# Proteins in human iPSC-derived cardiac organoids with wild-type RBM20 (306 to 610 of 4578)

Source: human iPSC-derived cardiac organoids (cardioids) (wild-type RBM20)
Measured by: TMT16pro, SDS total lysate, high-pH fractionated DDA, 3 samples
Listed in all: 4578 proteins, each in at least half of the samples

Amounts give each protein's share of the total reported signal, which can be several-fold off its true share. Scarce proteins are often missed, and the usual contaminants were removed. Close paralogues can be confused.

306. Lupus La protein (SSB) [P05455]; 0.061%
307. NADH dehydrogenase [ubiquinone] flavoprotein 1, mitochondrial (NDUFV1) [P49821]; 0.061%
308. ATP-dependent 6-phosphofructokinase, platelet type (PFKP) [Q01813]; 0.061%
309. Nexilin (NEXN) [Q0ZGT2]; 0.061%
310. Myristoylated alanine-rich C-kinase substrate (MARCKS) [P29966]; 0.06%
311. Eukaryotic translation initiation factor 3 subunit B (EIF3B) [P55884]; 0.06%
312. Troponin T, cardiac muscle (TNNT2) [P45379]; 0.06%
313. T-complex protein 1 subunit gamma (CCT3) [P49368]; 0.06%
314. Plasma membrane calcium-transporting ATPase 4 (ATP2B4) [P23634]; 0.059%
315. 26S proteasome non-ATPase regulatory subunit 3 (PSMD3) [O43242]; 0.059%
316. Obscurin (OBSCN) [Q5VST9]; 0.059%
317. ATPase family AAA domain-containing protein 3A (ATAD3A) [Q9NVI7]; 0.059%
318. Flotillin-1 (FLOT1) [O75955]; 0.059%
319. Apoptosis-inducing factor 1, mitochondrial (AIFM1) [O95831]; 0.059%
320. SWI/SNF complex subunit SMARCC2 (SMARCC2) [Q8TAQ2]; 0.059%
321. T-complex protein 1 subunit alpha (TCP1) [P17987]; 0.058%
322. Stalled ribosome sensor GCN1 (GCN1) [Q92616]; 0.058%
323. 26S proteasome regulatory subunit 4 (PSMC1) [P62191]; 0.058%
324. Tricarboxylate transport protein, mitochondrial (SLC25A1) [P53007]; 0.058%
325. Ryanodine receptor 2 (RYR2) [Q92736]; 0.058%
326. Collagen alpha-2(VI) chain (COL6A2) [P12110]; 0.058%
327. Ras-related protein Rab-14 (RAB14) [P61106]; 0.058%
328. Large ribosomal subunit protein uL4 (RPL4) [P36578]; 0.057%
329. Large ribosomal subunit protein eL28 (RPL28) [P46779]; 0.057%
330. Tenascin (TNC) [P24821]; 0.057%
331. Prolyl 3-hydroxylase 1 (P3H1) [Q32P28]; 0.057%
332. Nucleolar and coiled-body phosphoprotein 1 (NOLC1) [Q14978]; 0.057%
333. Single-stranded DNA-binding protein, mitochondrial (SSBP1) [Q04837]; 0.056%
334. Aconitate hydratase, mitochondrial (ACO2) [Q99798]; 0.056%
335. Periostin (POSTN) [Q15063]; 0.056%
336. Peptidyl-prolyl cis-trans isomerase FKBP10 (FKBP10) [Q96AY3]; 0.056%
337. Bcl-2-associated transcription factor 1 (BCLAF1) [Q9NYF8]; 0.056%
338. Exportin-2 (CSE1L) [P55060]; 0.055%
339. Fascin (FSCN1) [Q16658]; 0.055%
340. Dynactin subunit 1 (DCTN1) [Q14203]; 0.055%
341. Serine/arginine-rich splicing factor 3 (SRSF3) [P84103]; 0.055%
342. Serine/threonine-protein phosphatase 2A 65 kDa regulatory subunit A alpha isoform (PPP2R1A) [P30153]; 0.055%
343. E3 SUMO-protein ligase RanBP2 (RANBP2) [P49792]; 0.055%
344. Ubiquitin-like modifier-activating enzyme 1 (UBA1) [P22314]; 0.055%
345. Large ribosomal subunit protein uL29 (RPL35) [P42766]; 0.054%
346. Melanoma-associated antigen D2 (MAGED2) [Q9UNF1]; 0.054%
347. Ribosomal L1 domain-containing protein 1 (RSL1D1) [O76021]; 0.054%
348. ATP-dependent RNA helicase DHX15 (DHX15) [O43143]; 0.054%
349. Heterogeneous nuclear ribonucleoprotein L (HNRNPL) [P14866]; 0.054%
350. ATP-dependent RNA helicase DDX1 (DDX1) [Q92499]; 0.054%
351. eIF5-mimic protein 1 (BZW2) [Q9Y6E2]; 0.054%
352. ATP synthase peripheral stalk subunit b, mitochondrial (ATP5PB) [P24539]; 0.054%
353. Bone morphogenetic protein 1 (BMP1) [P13497]; 0.053%
354. Unconventional myosin-Ib (MYO1B) [O43795]; 0.053%
355. Collagen alpha-1(I) chain (COL1A1) [P02452]; 0.053%
356. Sterol-4-alpha-carboxylate 3-dehydrogenase, decarboxylating (NSDHL) [Q15738]; 0.053%
357. Heat shock 70 kDa protein 4 (HSPA4) [P34932]; 0.053%
358. Large ribosomal subunit protein eL14 (RPL14) [P50914]; 0.053%
359. Ribonuclease inhibitor (RNH1) [P13489]; 0.053%
360. Transmembrane emp24 domain-containing protein 9 (TMED9) [Q9BVK6]; 0.053%
361. Prohibitin 1 (PHB1) [P35232]; 0.052%
362. Large ribosomal subunit protein eL6 (RPL6) [Q02878]; 0.052%
363. Nucleolar transcription factor 1 (UBTF) [P17480]; 0.052%
364. Dynamin-like GTPase OPA1, mitochondrial (OPA1) [O60313]; 0.052%
365. Small ribosomal subunit protein eS25 (RPS25) [P62851]; 0.052%
366. Small ribosomal subunit protein eS24 (RPS24) [P62847]; 0.052%
367. Glypican-6 (GPC6) [Q9Y625]; 0.052%
368. Malate dehydrogenase, cytoplasmic (MDH1) [P40925]; 0.052%
369. AP-2 complex subunit beta (AP2B1) [P63010]; 0.051%
370. Copine-3 (CPNE3) [O75131]; 0.051%
371. Pre-mRNA-processing factor 19 (PRPF19) [Q9UMS4]; 0.051%
372. Voltage-dependent calcium channel subunit alpha-2/delta-1 (CACNA2D1) [P54289]; 0.051%
373. Glucose-6-phosphate isomerase (GPI) [P06744]; 0.051%
374. Mitochondrial adenyl nucleotide antiporter SLC25A24 (SLC25A24) [Q6NUK1]; 0.051%
375. Band 4.1-like protein 3 (EPB41L3) [Q9Y2J2]; 0.051%
376. Serine/arginine-rich splicing factor 7 (SRSF7) [Q16629]; 0.051%
377. Lumican (LUM) [P51884]; 0.051%
378. 2-oxoglutarate dehydrogenase complex component E1 (OGDH) [Q02218]; 0.051%
379. 14-3-3 protein gamma (YWHAG) [P61981]; 0.051%
380. Eukaryotic translation initiation factor 3 subunit C-like protein (EIF3CL) [B5ME19]; 0.05%
381. 26S proteasome non-ATPase regulatory subunit 6 (PSMD6) [Q15008]; 0.05%
382. Signal recognition particle subunit SRP72 (SRP72) [O76094]; 0.05%
383. FRAS1-related extracellular matrix protein 1 (FREM1) [Q5H8C1]; 0.05%
384. Transcription factor A, mitochondrial (TFAM) [Q00059]; 0.049%
385. Arginine--tRNA ligase, cytoplasmic (RARS1) [P54136]; 0.049%
386. Very long-chain specific acyl-CoA dehydrogenase, mitochondrial (ACADVL) [P49748]; 0.049%
387. Eukaryotic translation initiation factor 4 gamma 1 (EIF4G1) [Q04637]; 0.049%
388. Bifunctional glutamate/proline--tRNA ligase (EPRS1) [P07814]; 0.049%
389. NADH dehydrogenase [ubiquinone] iron-sulfur protein 3, mitochondrial (NDUFS3) [O75489]; 0.049%
390. Vesicle-trafficking protein SEC22b (SEC22B) [O75396]; 0.049%
391. Xin actin-binding repeat-containing protein 1 (XIRP1) [Q702N8]; 0.049%
392. Multifunctional procollagen lysine hydroxylase and glycosyltransferase LH3 (PLOD3) [O60568]; 0.049%
393. Coatomer subunit gamma-1 (COPG1) [Q9Y678]; 0.049%
394. F-actin-capping protein subunit beta (CAPZB) [P47756]; 0.049%
395. Multifunctional protein CAD (CAD) [P27708]; 0.049%
396. Small ribosomal subunit protein eS8 (RPS8) [P62241]; 0.048%
397. Small ribosomal subunit protein uS9 (RPS16) [P62249]; 0.048%
398. Propionyl-CoA carboxylase alpha chain, mitochondrial (PCCA) [P05165]; 0.048%
399. Complex I assembly factor ACAD9, mitochondrial (ACAD9) [Q9H845]; 0.048%
400. Inhibitor of nuclear factor kappa-B kinase-interacting protein (IKBIP) [Q70UQ0]; 0.048%
401. NADH dehydrogenase [ubiquinone] iron-sulfur protein 7, mitochondrial (NDUFS7) [O75251]; 0.048%
402. 26S proteasome non-ATPase regulatory subunit 13 (PSMD13) [Q9UNM6]; 0.048%
403. Pre-mRNA-processing factor 6 (PRPF6) [O94906]; 0.047%
404. 3-ketoacyl-CoA thiolase, mitochondrial (ACAA2) [P42765]; 0.047%
405. Troponin I, slow skeletal muscle (TNNI1) [P19237]; 0.047%
406. Large ribosomal subunit protein eL34 (RPL34) [P49207]; 0.047%
407. Sorting nexin-6 (SNX6) [Q9UNH7]; 0.047%
408. Eukaryotic translation initiation factor 3 subunit G (EIF3G) [O75821]; 0.047%
409. STE20-like serine/threonine-protein kinase (SLK) [Q9H2G2]; 0.047%
410. Prolyl 3-hydroxylase 3 (P3H3) [Q8IVL6]; 0.047%
411. Double-stranded RNA-specific adenosine deaminase (ADAR) [P55265]; 0.047%
412. Histone H2B type 1-A (H2BC1) [Q96A08]; 0.046%
413. Integrin alpha-1 (ITGA1) [P56199]; 0.046%
414. Vesicle-fusing ATPase (NSF) [P46459]; 0.046%
415. Elongation factor 1-gamma (EEF1G) [P26641]; 0.046%
416. Translocation protein SEC63 homolog (SEC63) [Q9UGP8]; 0.046%
417. 26S proteasome non-ATPase regulatory subunit 7 (PSMD7) [P51665]; 0.046%
418. Guanine nucleotide-binding protein G(i) subunit alpha-2 (GNAI2) [P04899]; 0.046%
419. Alanine--tRNA ligase, cytoplasmic (AARS1) [P49588]; 0.046%
420. Transketolase (TKT) [P29401]; 0.046%
421. RNA-binding protein 25 (RBM25) [P49756]; 0.046%
422. Adenosylhomocysteinase (AHCY) [P23526]; 0.046%
423. Peroxiredoxin-like 2A (PRXL2A) [Q9BRX8]; 0.046%
424. eIF5-mimic protein 2 (BZW1) [Q7L1Q6]; 0.046%
425. 26S proteasome non-ATPase regulatory subunit 11 (PSMD11) [O00231]; 0.045%
426. Kinesin-1 heavy chain (KIF5B) [P33176]; 0.045%
427. Mitochondrial 2-oxoglutarate/malate carrier protein (SLC25A11) [Q02978]; 0.045%
428. Solute carrier family 2, facilitated glucose transporter member 1 (SLC2A1) [P11166]; 0.045%
429. High mobility group protein HMG-I/HMG-Y (HMGA1) [P17096]; 0.045%
430. Small ribosomal subunit protein eS10 (RPS10) [P46783]; 0.045%
431. ATP-dependent RNA helicase DDX3X (DDX3X) [O00571]; 0.045%
432. Large ribosomal subunit protein uL5 (RPL11) [P62913]; 0.045%
433. Septin-9 (SEPTIN9) [Q9UHD8]; 0.044%
434. Fibrillin-1 (FBN1) [P35555]; 0.044%
435. ATP-dependent 6-phosphofructokinase, muscle type (PFKM) [P08237]; 0.044%
436. DnaJ homolog subfamily A member 2 (DNAJA2) [O60884]; 0.044%
437. ATP-dependent RNA helicase DDX19A (DDX19A) [Q9NUU7]; 0.044%
438. Plasma membrane calcium-transporting ATPase 1 (ATP2B1) [P20020]; 0.044%
439. Signal recognition particle 14 kDa protein (SRP14) [P37108]; 0.044%
440. Inosine-5'-monophosphate dehydrogenase 2 (IMPDH2) [P12268]; 0.044%
441. Replication protein A 70 kDa DNA-binding subunit (RPA1) [P27694]; 0.044%
442. Nuclear pore complex protein Nup93 (NUP93) [Q8N1F7]; 0.043%
443. TP53-binding protein 1 (TP53BP1) [Q12888]; 0.043%
444. AP-3 complex subunit beta-1 (AP3B1) [O00203]; 0.043%
445. Catenin delta-1 (CTNND1) [O60716]; 0.043%
446. cAMP-dependent protein kinase type I-alpha regulatory subunit (PRKAR1A) [P10644]; 0.043%
447. Splicing factor 3B subunit 1 (SF3B1) [O75533]; 0.043%
448. Nuclear ubiquitous casein and cyclin-dependent kinase substrate 1 (NUCKS1) [Q9H1E3]; 0.043%
449. Calumenin (CALU) [O43852]; 0.043%
450. Catenin beta-1 (CTNNB1) [P35222]; 0.043%
451. Rho-associated protein kinase 2 (ROCK2) [O75116]; 0.043%
452. Plexin-B2 (PLXNB2) [O15031]; 0.042%
453. Large ribosomal subunit protein uL6 (RPL9) [P32969]; 0.042%
454. Probable glutathione peroxidase 8 (GPX8) [Q8TED1]; 0.042%
455. Sister chromatid cohesion protein PDS5 homolog B (PDS5B) [Q9NTI5]; 0.042%
456. Large ribosomal subunit protein eL27 (RPL27) [P61353]; 0.042%
457. Small ribosomal subunit protein uS8 (RPS15A) [P62244]; 0.042%
458. Myosin-14 (MYH14) [Q7Z406]; 0.042%
459. CDGSH iron-sulfur domain-containing protein 2 (CISD2) [Q8N5K1]; 0.042%
460. NADPH--cytochrome P450 reductase (POR) [P16435]; 0.042%
461. Actin, aortic smooth muscle (ACTA2) [P62736]; 0.042%
462. Coatomer subunit delta (ARCN1) [P48444]; 0.042%
463. ELAV-like protein 1 (ELAVL1) [Q15717]; 0.042%
464. TATA-binding protein-associated factor 2N (TAF15) [Q92804]; 0.042%
465. Leucine--tRNA ligase, cytoplasmic (LARS1) [Q9P2J5]; 0.042%
466. E3 ubiquitin-protein ligase UBR4 (UBR4) [Q5T4S7]; 0.042%
467. Protein disulfide-isomerase A6 (PDIA6) [Q15084]; 0.042%
468. Casein kinase II subunit alpha (CSNK2A1) [P68400]; 0.042%
469. Annexin A3 (ANXA3) [P12429]; 0.042%
470. L-lactate dehydrogenase A chain (LDHA) [P00338]; 0.041%
471. Translocon-associated protein subunit gamma (SSR3) [Q9UNL2]; 0.041%
472. Large ribosomal subunit protein eL42 (RPL36A) [P83881]; 0.041%
473. Large ribosomal subunit protein eL19 (RPL19) [P84098]; 0.041%
474. Isoleucine--tRNA ligase, cytoplasmic (IARS1) [P41252]; 0.041%
475. Large ribosomal subunit protein eL21 (RPL21) [P46778]; 0.041%
476. Cold-inducible RNA-binding protein (CIRBP) [Q14011]; 0.041%
477. Heterogeneous nuclear ribonucleoprotein A/B (HNRNPAB) [Q99729]; 0.04%
478. Lipoamide acyltransferase component of branched-chain alpha-keto acid dehydrogenase complex, mitochondrial (DBT) [P11182]; 0.04%
479. DnaJ homolog subfamily C member 10 (DNAJC10) [Q8IXB1]; 0.04%
480. Peroxiredoxin-4 (PRDX4) [Q13162]; 0.04%
481. Citrate synthase, mitochondrial (CS) [O75390]; 0.04%
482. Hydroxysteroid dehydrogenase-like protein 2 (HSDL2) [Q6YN16]; 0.04%
483. Small ribosomal subunit protein eS19 (RPS19) [P39019]; 0.04%
484. Dolichyl-diphosphooligosaccharide--protein glycosyltransferase subunit STT3B (STT3B) [Q8TCJ2]; 0.04%
485. Transport and Golgi organization protein 1 homolog (MIA3) [Q5JRA6]; 0.04%
486. Septin-7 (SEPTIN7) [Q16181]; 0.04%
487. General vesicular transport factor p115 (USO1) [O60763]; 0.04%
488. 5'-3' exonuclease PLD3 (PLD3) [Q8IV08]; 0.04%
489. General transcription factor II-I (GTF2I) [P78347]; 0.04%
490. 26S proteasome regulatory subunit 7 (PSMC2) [P35998]; 0.04%
491. Myosin-11 (MYH11) [P35749]; 0.039%
492. Electrogenic aspartate/glutamate antiporter SLC25A13, mitochondrial (SLC25A13) [Q9UJS0]; 0.039%
493. Poly(rC)-binding protein 1 (PCBP1) [Q15365]; 0.039%
494. Peroxiredoxin-2 (PRDX2) [P32119]; 0.039%
495. Heterogeneous nuclear ribonucleoprotein Q (SYNCRIP) [O60506]; 0.039%
496. Glucosidase 2 subunit beta (PRKCSH) [P14314]; 0.039%
497. Glycerol-3-phosphate dehydrogenase, mitochondrial (GPD2) [P43304]; 0.039%
498. Choline-phosphate cytidylyltransferase A (PCYT1A) [P49585]; 0.039%
499. Fermitin family homolog 2 (FERMT2) [Q96AC1]; 0.039%
500. Actin-related protein 2/3 complex subunit 4 (ARPC4) [P59998]; 0.039%
501. SWI/SNF-related matrix-associated actin-dependent regulator of chromatin subfamily A member 4 (SMARCA4) [P51532]; 0.038%
502. E3 UFM1-protein ligase 1 (UFL1) [O94874]; 0.038%
503. D-3-phosphoglycerate dehydrogenase (PHGDH) [O43175]; 0.038%
504. Scaffold attachment factor B1 (SAFB) [Q15424]; 0.038%
505. DNA repair protein RAD50 (RAD50) [Q92878]; 0.038%
506. Transmembrane emp24 domain-containing protein 7 (TMED7) [Q9Y3B3]; 0.038%
507. Coatomer subunit beta' (COPB2) [P35606]; 0.038%
508. Sushi repeat-containing protein SRPX (SRPX) [P78539]; 0.038%
509. Early endosome antigen 1 (EEA1) [Q15075]; 0.038%
510. Utrophin (UTRN) [P46939]; 0.038%
511. Cathepsin D (CTSD) [P07339]; 0.038%
512. Succinyl-CoA:3-ketoacid coenzyme A transferase 1, mitochondrial (OXCT1) [P55809]; 0.038%
513. Epithelial cell adhesion molecule (EPCAM) [P16422]; 0.038%
514. Intermembrane lipid transfer protein VPS13C (VPS13C) [Q709C8]; 0.038%
515. Phosphoglycerate mutase 1 (PGAM1) [P18669]; 0.038%
516. Erlin-1 (ERLIN1) [O75477]; 0.037%
517. Nesprin-2 (SYNE2) [Q8WXH0]; 0.037%
518. Propionyl-CoA carboxylase beta chain, mitochondrial (PCCB) [P05166]; 0.037%
519. High mobility group protein B2 (HMGB2) [P26583]; 0.037%
520. Clusterin (CLU) [P10909]; 0.037%
521. Ras-related protein Rab-8A (RAB8A) [P61006]; 0.037%
522. Golgi integral membrane protein 4 (GOLIM4) [O00461]; 0.037%
523. Prolyl 4-hydroxylase subunit alpha-2 (P4HA2) [O15460]; 0.037%
524. Unconventional myosin-VI (MYO6) [Q9UM54]; 0.037%
525. Beta-enolase (ENO3) [P13929]; 0.037%
526. Large ribosomal subunit protein eL30 (RPL30) [P62888]; 0.037%
527. Large ribosomal subunit protein uL16 (RPL10) [P27635]; 0.037%
528. Eukaryotic translation initiation factor 2 subunit 1 (EIF2S1) [P05198]; 0.037%
529. Actin-related protein 3 (ACTR3) [P61158]; 0.037%
530. 26S proteasome non-ATPase regulatory subunit 2 (PSMD2) [Q13200]; 0.036%
531. 26S proteasome regulatory subunit 8 (PSMC5) [P62195]; 0.036%
532. Endothelin-converting enzyme 1 (ECE1) [P42892]; 0.036%
533. Cell cycle and apoptosis regulator protein 2 (CCAR2) [Q8N163]; 0.036%
534. Trifunctional purine biosynthetic protein adenosine-3 (GART) [P22102]; 0.036%
535. Tyrosine--tRNA ligase, cytoplasmic (YARS1) [P54577]; 0.036%
536. WD repeat-containing protein 1 (WDR1) [O75083]; 0.036%
537. Delta(14)-sterol reductase LBR (LBR) [Q14739]; 0.036%
538. Cytoskeleton-associated protein 5 (CKAP5) [Q14008]; 0.036%
539. SWI/SNF-related matrix-associated actin-dependent regulator of chromatin subfamily A member 1 (SMARCA1) [P28370]; 0.036%
540. Chromodomain-helicase-DNA-binding protein 4 (CHD4) [Q14839]; 0.036%
541. ATP synthase peripheral stalk subunit OSCP, mitochondrial (ATP5PO) [P48047]; 0.036%
542. Importin subunit beta-1 (KPNB1) [Q14974]; 0.036%
543. Insulin-like growth factor 2 mRNA-binding protein 3 (IGF2BP3) [O00425]; 0.036%
544. Tyrosine-protein kinase BAZ1B (BAZ1B) [Q9UIG0]; 0.036%
545. Adenylyl cyclase-associated protein 2 (CAP2) [P40123]; 0.036%
546. Malectin (MLEC) [Q14165]; 0.036%
547. DnaJ homolog subfamily C member 13 (DNAJC13) [O75165]; 0.036%
548. ER membrane protein complex subunit 1 (EMC1) [Q8N766]; 0.036%
549. Delta-1-pyrroline-5-carboxylate synthase (ALDH18A1) [P54886]; 0.036%
550. Eukaryotic translation initiation factor 2 subunit 2 (EIF2S2) [P20042]; 0.035%
551. Supervillin (SVIL) [O95425]; 0.035%
552. AP-2 complex subunit mu (AP2M1) [Q96CW1]; 0.035%
553. BOS complex subunit NCLN (NCLN) [Q969V3]; 0.035%
554. Elongation factor Tu, mitochondrial (TUFM) [P49411]; 0.035%
555. Zinc finger RNA-binding protein (ZFR) [Q96KR1]; 0.035%
556. Pyrroline-5-carboxylate reductase 1, mitochondrial (PYCR1) [P32322]; 0.035%
557. High mobility group protein HMGI-C (HMGA2) [P52926]; 0.035%
558. RuvB-like 2 (RUVBL2) [Q9Y230]; 0.035%
559. Proteasome activator complex subunit 2 (PSME2) [Q9UL46]; 0.035%
560. C-1-tetrahydrofolate synthase, cytoplasmic (MTHFD1) [P11586]; 0.035%
561. RNA-binding protein 14 (RBM14) [Q96PK6]; 0.035%
562. Ankyrin-3 (ANK3) [Q12955]; 0.035%
563. Transformer-2 protein homolog beta (TRA2B) [P62995]; 0.034%
564. Isocitrate dehydrogenase [NADP] cytoplasmic (IDH1) [O75874]; 0.034%
565. Coronin-1C (CORO1C) [Q9ULV4]; 0.034%
566. Small ribosomal subunit protein RACK1 (RACK1) [P63244]; 0.034%
567. Aminopeptidase N (ANPEP) [P15144]; 0.034%
568. Glycine--tRNA ligase (GARS1) [P41250]; 0.034%
569. Endoplasmic reticulum resident protein 44 (ERP44) [Q9BS26]; 0.034%
570. Large ribosomal subunit protein eL20 (RPL18A) [Q02543]; 0.034%
571. Probable ATP-dependent RNA helicase DDX23 (DDX23) [Q9BUQ8]; 0.034%
572. Ras-related protein Rab-7a (RAB7A) [P51149]; 0.034%
573. Nebulette (NEBL) [O76041]; 0.034%
574. Arginine and glutamate-rich protein 1 (ARGLU1) [Q9NWB6]; 0.034%
575. EMILIN-2 (EMILIN2) [Q9BXX0]; 0.034%
576. Protein transport protein Sec31A (SEC31A) [O94979]; 0.034%
577. Structural maintenance of chromosomes flexible hinge domain-containing protein 1 (SMCHD1) [A6NHR9]; 0.034%
578. Cofilin-1 (CFL1) [P23528]; 0.034%
579. Heterogeneous nuclear ribonucleoprotein H (HNRNPH1) [P31943]; 0.034%
580. Nuclear migration protein nudC (NUDC) [Q9Y266]; 0.033%
581. Collagen alpha-1(VI) chain (COL6A1) [P12109]; 0.033%
582. Protein DEK (DEK) [P35659]; 0.033%
583. Hepatoma-derived growth factor-related protein 3 (HDGFL3) [Q9Y3E1]; 0.033%
584. Eukaryotic initiation factor 4A-III (EIF4A3) [P38919]; 0.033%
585. Large ribosomal subunit protein eL31 (RPL31) [P62899]; 0.033%
586. Sorbin and SH3 domain-containing protein 2 (SORBS2) [O94875]; 0.033%
587. PRA1 family protein 3 (ARL6IP5) [O75915]; 0.033%
588. Lon protease homolog, mitochondrial (LONP1) [P36776]; 0.033%
589. Basal cell adhesion molecule (BCAM) [P50895]; 0.033%
590. Septin-11 (SEPTIN11) [Q9NVA2]; 0.033%
591. ATP-dependent 6-phosphofructokinase, liver type (PFKL) [P17858]; 0.033%
592. 14-3-3 protein zeta/delta (YWHAZ) [P63104]; 0.033%
593. Reticulon-3 (RTN3) [O95197]; 0.033%
594. Large ribosomal subunit protein eL43 (RPL37A) [P61513]; 0.033%
595. Polypeptide N-acetylgalactosaminyltransferase 2 (GALNT2) [Q10471]; 0.033%
596. Coatomer subunit beta (COPB1) [P53618]; 0.033%
597. Calpain-1 catalytic subunit (CAPN1) [P07384]; 0.033%
598. Cell division cycle 5-like protein (CDC5L) [Q99459]; 0.032%
599. Galectin-3-binding protein (LGALS3BP) [Q08380]; 0.032%
600. Integrin beta-5 (ITGB5) [P18084]; 0.032%
601. Bifunctional phosphoribosylaminoimidazole carboxylase/phosphoribosylaminoimidazole succinocarboxamide synthetase (PAICS) [P22234]; 0.032%
602. Eukaryotic peptide chain release factor GTP-binding subunit ERF3A (GSPT1) [P15170]; 0.032%
603. Pinin (PNN) [Q9H307]; 0.032%
604. NADH dehydrogenase [ubiquinone] 1 alpha subcomplex subunit 9, mitochondrial (NDUFA9) [Q16795]; 0.032%
605. Small ribosomal subunit protein eS6 (RPS6) [P62753]; 0.032%
606. Prostaglandin F2 receptor negative regulator (PTGFRN) [Q9P2B2]; 0.032%
607. ATP-binding cassette sub-family E member 1 (ABCE1) [P61221]; 0.032%
608. Heterogeneous nuclear ribonucleoprotein U-like protein 1 (HNRNPUL1) [Q9BUJ2]; 0.032%
609. Signal peptide peptidase (HM13) [Q8TCT9]; 0.032%
610. Serine beta-lactamase-like protein LACTB, mitochondrial (LACTB) [P83111]; 0.032%